P0618H09.1, Os07g0674200 protein, Oryza sativa

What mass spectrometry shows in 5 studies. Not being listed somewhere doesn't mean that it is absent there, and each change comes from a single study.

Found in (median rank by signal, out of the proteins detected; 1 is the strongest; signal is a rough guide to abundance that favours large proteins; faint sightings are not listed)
shoot [no. 730 of 4300 (1 study)]
seedling [no. 720 of 4200 (1 study)]
shoot (Oryza sativa with Rhizoctonia solani) [no. 730 of 4300 (1 study)]
leaf [no. 1600 of 6200 (3 studies, 670 to 4200)]

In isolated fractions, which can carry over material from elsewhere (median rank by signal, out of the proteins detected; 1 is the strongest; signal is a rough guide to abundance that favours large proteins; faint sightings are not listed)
shoot, extracellular vesicles [no. 150 of 3900 (1 study)]
shoot, extracellular vesicles (Oryza sativa with Rhizoctonia solani) [no. 290 of 3300 (1 study)]